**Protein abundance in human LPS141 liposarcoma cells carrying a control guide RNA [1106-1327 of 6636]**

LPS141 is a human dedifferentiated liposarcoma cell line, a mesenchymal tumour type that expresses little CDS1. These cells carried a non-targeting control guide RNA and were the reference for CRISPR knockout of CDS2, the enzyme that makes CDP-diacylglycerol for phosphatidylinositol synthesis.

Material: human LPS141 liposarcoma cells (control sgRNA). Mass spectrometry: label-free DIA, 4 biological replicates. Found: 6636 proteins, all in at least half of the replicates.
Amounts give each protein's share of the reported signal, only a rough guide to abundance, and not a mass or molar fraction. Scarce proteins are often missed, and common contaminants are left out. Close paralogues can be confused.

Gene,Protein name,Abundance (%),Found in
LSM6,U6 snRNA-associated Sm-like protein LSm6,0.014,4/4
MED17,Mediator of RNA polymerase II transcription subunit 17,0.014,4/4
MKI67,Proliferation marker protein Ki-67,0.014,4/4
ESD,S-formylglutathione hydrolase,0.014,4/4
TECR,Very-long-chain enoyl-CoA reductase,0.014,4/4
OXCT1,"Succinyl-CoA:3-ketoacid coenzyme A transferase 1, mitochondrial",0.014,4/4
TUBG1,Tubulin gamma-1 chain,0.014,4/4
SF1,Splicing factor 1,0.014,4/4
C11orf98,Uncharacterized protein C11orf98,0.014,4/4
COPS4,COP9 signalosome complex subunit 4,0.014,4/4
GLOD4,Glyoxalase domain-containing protein 4,0.014,4/4
PGRMC2,Membrane-associated progesterone receptor component 2,0.014,4/4
PPWD1,Peptidylprolyl isomerase domain and WD repeat-containing protein 1,0.014,4/4
METAP1,Methionine aminopeptidase 1,0.014,4/4
PRKAR2A,cAMP-dependent protein kinase type II-alpha regulatory subunit,0.014,4/4
RSU1,Ras suppressor protein 1,0.014,4/4
PAFAH1B3,Platelet-activating factor acetylhydrolase IB subunit alpha1,0.013,4/4
ABCF1,ATP-binding cassette sub-family F member 1,0.013,4/4
RAB6A,Ras-related protein Rab-6A,0.013,4/4
TRIP10,Cdc42-interacting protein 4,0.013,4/4
FUBP3,Far upstream element-binding protein 3,0.013,4/4
PREB,Guanine nucleotide-exchange factor SEC12,0.013,4/4
ALDOC,Fructose-bisphosphate aldolase C,0.013,4/4
NIP7,60S ribosome subunit biogenesis protein NIP7 homolog,0.013,4/4
PTRH2,"Peptidyl-tRNA hydrolase 2, mitochondrial",0.013,4/4
PNN,Pinin,0.013,4/4
P3H2,Prolyl 3-hydroxylase 2,0.013,4/4
HMGN2,Non-histone chromosomal protein HMG-17,0.013,4/4
P4HA1,Prolyl 4-hydroxylase subunit alpha-1,0.013,4/4
CYC1,"Cytochrome c1, heme protein, mitochondrial",0.013,4/4
ACAA2,"3-ketoacyl-CoA thiolase, mitochondrial",0.013,4/4
DECR1,"2,4-dienoyl-CoA reductase [(3E)-enoyl-CoA-producing], mitochondrial",0.013,4/4
UAP1,UDP-N-acetylhexosamine pyrophosphorylase,0.013,4/4
BAG2,BAG family molecular chaperone regulator 2,0.013,4/4
GSDMD,Gasdermin-D,0.013,4/4
WDR87,WD repeat-containing protein 87,0.013,4/4
AP2A1,AP-2 complex subunit alpha-1,0.013,4/4
GPRC5A,Retinoic acid-induced protein 3,0.013,4/4
CAMK2D,Calcium/calmodulin-dependent protein kinase type II subunit delta,0.013,4/4
CPSF7,Cleavage and polyadenylation specificity factor subunit 7,0.013,4/4
SAR1A,Small COPII coat GTPase SAR1A,0.013,4/4
FARSA,Phenylalanine--tRNA ligase alpha subunit,0.013,4/4
SRP54,Signal recognition particle subunit SRP54,0.013,4/4
ATXN2L,Ataxin-2-like protein,0.013,4/4
WDR77,Methylosome protein WDR77,0.013,4/4
LANCL1,Glutathione S-transferase LANCL1,0.013,4/4
CSNK2A1,Casein kinase II subunit alpha,0.013,4/4
HUWE1,E3 ubiquitin-protein ligase HUWE1,0.013,4/4
GPS1,COP9 signalosome complex subunit 1,0.013,4/4
ALDH18A1,Delta-1-pyrroline-5-carboxylate synthase,0.013,4/4
PKN2,Serine/threonine-protein kinase N2,0.013,4/4
S100A13,Protein S100-A13,0.013,4/4
PALLD,Palladin,0.013,4/4
NPC2,NPC intracellular cholesterol transporter 2,0.013,4/4
PRDX4,Peroxiredoxin-4,0.013,4/4
SLC16A3,Monocarboxylate transporter 4,0.013,4/4
IGFBP7,Insulin-like growth factor-binding protein 7,0.013,4/4
PTK7,Inactive tyrosine-protein kinase 7,0.013,4/4
LAMC1,Laminin subunit gamma-1,0.013,4/4
SEC23A,Protein transport protein Sec23A,0.013,4/4
MBNL2/MBNL1,Muscleblind-like protein 2,0.013,4/4
ATP2B4,Plasma membrane calcium-transporting ATPase 4,0.013,4/4
OGDH,2-oxoglutarate dehydrogenase complex component E1,0.013,4/4
HEBP1,Heme-binding protein 1,0.013,4/4
IQGAP2,Ras GTPase-activating-like protein IQGAP2,0.013,4/4
DNM3,Dynamin-3,0.013,4/4
MTPN,Myotrophin,0.013,4/4
SNRPD1,Small nuclear ribonucleoprotein Sm D1,0.013,4/4
PDCD5,Programmed cell death protein 5,0.013,4/4
RBM4B/RBM4,RNA-binding protein 4B,0.013,4/4
CPD,Carboxypeptidase D,0.013,4/4
CPSF6,Cleavage and polyadenylation specificity factor subunit 6,0.013,4/4
AAAS,Aladin,0.013,4/4
SON,Protein SON,0.013,4/4
ITGA6,Integrin alpha-6,0.013,4/4
ARPC1A,Actin-related protein 2/3 complex subunit 1A,0.013,4/4
ACAT1,"Acetyl-CoA acetyltransferase, mitochondrial",0.013,4/4
GNG12,Guanine nucleotide-binding protein G(I)/G(S)/G(O) subunit gamma-12,0.013,4/4
B4GALNT1,"Beta-1,4 N-acetylgalactosaminyltransferase 1",0.013,4/4
NSFL1C,NSFL1 cofactor p47,0.013,4/4
BACH1,Transcription regulator protein BACH1,0.012,4/4
MAT2B,Methionine adenosyltransferase 2 subunit beta,0.012,4/4
NOC2L,Nucleolar complex protein 2 homolog,0.012,4/4
FSTL1,Follistatin-related protein 1,0.012,4/4
AIMP2,Aminoacyl tRNA synthase complex-interacting multifunctional protein 2,0.012,4/4
ZNF207,BUB3-interacting and GLEBS motif-containing protein ZNF207,0.012,4/4
PTPN1,Tyrosine-protein phosphatase non-receptor type 1,0.012,4/4
CASP3,Caspase-3,0.012,4/4
AKAP12,A-kinase anchor protein 12,0.012,4/4
AKR1E2,"1,5-anhydro-D-fructose reductase",0.012,4/4
MTHFD2,"Bifunctional methylenetetrahydrofolate dehydrogenase/cyclohydrolase, mitochondrial",0.012,4/4
MRTO4,mRNA turnover protein 4 homolog,0.012,4/4
WDR12,Ribosome biogenesis protein WDR12,0.012,4/4
PHF5A,PHD finger-like domain-containing protein 5A,0.012,4/4
RRP9,U3 small nucleolar RNA-interacting protein 2,0.012,4/4
EIF4E,Eukaryotic translation initiation factor 4E,0.012,4/4
PHF6,PHD finger protein 6,0.012,4/4
DYNC1LI2,Cytoplasmic dynein 1 light intermediate chain 2,0.012,4/4
PPIE,Peptidyl-prolyl cis-trans isomerase E,0.012,4/4
WBP11,WW domain-binding protein 11,0.012,4/4
FBXO28,F-box only protein 28,0.012,4/4
ANXA3,Annexin A3,0.012,4/4
G6PD,Glucose-6-phosphate 1-dehydrogenase,0.012,4/4
NFIC,Nuclear factor 1 C-type,0.012,4/4
COL4A2,Collagen alpha-2(IV) chain,0.012,4/4
CAP2,Adenylyl cyclase-associated protein 2,0.012,4/4
DTD1,D-aminoacyl-tRNA deacylase 1,0.012,4/4
CSNK2B,Casein kinase II subunit beta,0.012,4/4
RELA,Transcription factor p65,0.012,4/4
RAB8A,Ras-related protein Rab-8A,0.012,4/4
PITPNB/PITPNA,Phosphatidylinositol transfer protein beta isoform,0.012,4/4
PPP1R12A,Protein phosphatase 1 regulatory subunit 12A,0.012,4/4
USO1,General vesicular transport factor p115,0.012,4/4
PSMG2,Proteasome assembly chaperone 2,0.012,4/4
CCDC124,Coiled-coil domain-containing protein 124,0.012,4/4
SUCLG2,"Succinate--CoA ligase [GDP-forming] subunit beta, mitochondrial",0.012,4/4
REXO2,"Oligoribonuclease, mitochondrial",0.012,4/4
MYLK3,Myosin light chain kinase 3,0.012,3/4
LONP1,"Lon protease homolog, mitochondrial",0.012,4/4
HGS,Hepatocyte growth factor-regulated tyrosine kinase substrate,0.012,4/4
FTL,Ferritin light chain,0.012,4/4
DDX47,Probable ATP-dependent RNA helicase DDX47,0.012,4/4
GPX4,Phospholipid hydroperoxide glutathione peroxidase GPX4,0.012,4/4
MLEC,Malectin,0.012,4/4
LSM8,U6 snRNA-associated Sm-like protein LSm8,0.012,4/4
SMC2,Structural maintenance of chromosomes protein 2,0.012,4/4
SF3B6,Splicing factor 3B subunit 6,0.012,4/4
NUDCD2,NudC domain-containing protein 2,0.012,4/4
ZRANB2,Zinc finger Ran-binding domain-containing protein 2,0.012,4/4
SNX1,Sorting nexin-1,0.012,4/4
COPS6,COP9 signalosome complex subunit 6,0.012,4/4
CLPP,"ATP-dependent Clp protease proteolytic subunit, mitochondrial",0.012,4/4
SMC3,Structural maintenance of chromosomes protein 3,0.012,4/4
ACOT13,Acyl-coenzyme A thioesterase 13,0.012,4/4
HTATSF1,17S U2 SnRNP complex component HTATSF1,0.012,4/4
GPX8,Probable glutathione peroxidase 8,0.012,4/4
NUDT21,Cleavage and polyadenylation specificity factor subunit 5,0.012,4/4
GTPBP4,GTP-binding protein 4,0.012,4/4
TIA1/TIAL1,Cytotoxic granule associated RNA binding protein TIA1,0.012,4/4
DYNLRB1,Dynein light chain roadblock-type 1,0.012,4/4
GMFB,Glia maturation factor beta,0.012,4/4
PDLIM4,PDZ and LIM domain protein 4,0.012,4/4
ERH,Enhancer of rudimentary homolog,0.012,4/4
SRPRA,Signal recognition particle receptor subunit alpha,0.012,4/4
NCBP1,Nuclear cap-binding protein subunit 1,0.012,4/4
MAP1LC3B2/MAP1LC3B,Microtubule-associated protein 1 light chain 3 beta 2,0.012,4/4
GHITM,Growth hormone-inducible transmembrane protein,0.012,4/4
ATP6V1E1,V-type proton ATPase subunit E 1,0.012,4/4
SUGT1,Protein SGT1 homolog,0.012,4/4
CHMP5,Charged multivesicular body protein 5,0.012,4/4
GNPDA1,Glucosamine-6-phosphate deaminase 1,0.012,4/4
HDAC1,Histone deacetylase 1,0.012,4/4
CTNND1,Catenin delta-1,0.012,4/4
VTA1,Vacuolar protein sorting-associated protein VTA1 homolog,0.012,4/4
OSBPL10,Oxysterol-binding protein-related protein 10,0.012,4/4
NUCB2,Nucleobindin-2,0.012,4/4
DNAJB6,DnaJ homolog subfamily B member 6,0.012,4/4
TMEM33,Transmembrane protein 33,0.012,4/4
TRA2A,Transformer-2 protein homolog alpha,0.012,4/4
SLC30A7,Zinc transporter 7,0.012,4/4
CPNE1,Copine-1,0.012,4/4
SPATS2L,SPATS2-like protein,0.012,4/4
CPOX,"Oxygen-dependent coproporphyrinogen-III oxidase, mitochondrial",0.012,4/4
MYBBP1A,Myb-binding protein 1A,0.012,4/4
CHCHD3,MICOS complex subunit MIC19,0.011,4/4
BRIX1,Ribosome biogenesis protein BRX1 homolog,0.011,4/4
GCN1,Stalled ribosome sensor GCN1,0.011,4/4
TIGAR,"Fructose-2,6-bisphosphatase TIGAR",0.011,4/4
CLUH,Clustered mitochondria protein homolog,0.011,4/4
TWF2,Twinfilin-2,0.011,4/4
U2SURP,U2 snRNP-associated SURP motif-containing protein,0.011,4/4
SRP68,Signal recognition particle subunit SRP68,0.011,4/4
BAG3,BAG family molecular chaperone regulator 3,0.011,4/4
HEXA,Beta-hexosaminidase subunit alpha,0.011,4/4
WNK1,Serine/threonine-protein kinase WNK1,0.011,4/4
COPS3,COP9 signalosome complex subunit 3,0.011,4/4
VAMP3,Vesicle-associated membrane protein 3,0.011,4/4
ADAR,Double-stranded RNA-specific adenosine deaminase,0.011,4/4
CHMP6,Charged multivesicular body protein 6,0.011,4/4
PDS5B,Sister chromatid cohesion protein PDS5 homolog B,0.011,4/4
RPL37A,Large ribosomal subunit protein eL43,0.011,4/4
NRP1,Neuropilin-1,0.011,4/4
ACADM,"Medium-chain specific acyl-CoA dehydrogenase, mitochondrial",0.011,4/4
ARL2,ADP-ribosylation factor-like protein 2,0.011,4/4
BAG6,Large proline-rich protein BAG6,0.011,4/4
TRIP13,Pachytene checkpoint protein 2 homolog,0.011,4/4
DKC1,H/ACA ribonucleoprotein complex subunit DKC1,0.011,4/4
IDH1,Isocitrate dehydrogenase [NADP] cytoplasmic,0.011,4/4
CD151,CD151 antigen,0.011,4/4
SEC23IP,SEC23-interacting protein,0.011,4/4
CDKN2A,Tumor suppressor ARF,0.011,4/4
UBL5,Ubiquitin-like protein 5,0.011,4/4
CYRIB,CYFIP-related Rac1 interactor B,0.011,4/4
NCKAP1,Nck-associated protein 1,0.011,4/4
EML1,Echinoderm microtubule-associated protein-like 1,0.011,4/4
UBE2Z,Ubiquitin-conjugating enzyme E2 Z,0.011,4/4
SDHB,"Succinate dehydrogenase [ubiquinone] iron-sulfur subunit, mitochondrial",0.011,4/4
WRNIP1,ATPase WRNIP1,0.011,4/4
KIF2A,Kinesin-like protein KIF2A,0.011,4/4
RALYL,RNA-binding Raly-like protein,0.011,4/4
TMED2,Transmembrane emp24 domain-containing protein 2,0.011,4/4
RAB13,Ras-related protein Rab-13,0.011,4/4
COPS2,COP9 signalosome complex subunit 2,0.011,4/4
EML4,Echinoderm microtubule-associated protein-like 4,0.011,4/4
TANC2,Protein TANC2,0.011,4/4
AP1B1,AP-1 complex subunit beta-1,0.011,4/4
GRSF1,G-rich sequence factor 1,0.011,4/4
CUX1,Homeobox protein cut-like 1,0.011,4/4
DDX18,ATP-dependent RNA helicase DDX18,0.011,4/4
SHTN1,Shootin-1,0.011,4/4
PPIH,Peptidyl-prolyl cis-trans isomerase H,0.011,4/4
BLVRA,Biliverdin reductase A,0.011,4/4
DBNL,Drebrin-like protein,0.011,4/4
ITGAV,Integrin alpha-V,0.011,4/4
OXSR1,Serine/threonine-protein kinase OSR1,0.011,4/4
PLS1,Plastin-1,0.011,4/4
PDAP1,28 kDa heat- and acid-stable phosphoprotein,0.011,4/4
PPP1R14B,Protein phosphatase 1 regulatory subunit 14B,0.011,4/4
COL7A1,Collagen alpha-1(VII) chain,0.011,4/4
SOD2,"Superoxide dismutase [Mn], mitochondrial",0.011,4/4
PRPF6,Pre-mRNA-processing factor 6,0.011,4/4
P3H1,Prolyl 3-hydroxylase 1,0.011,4/4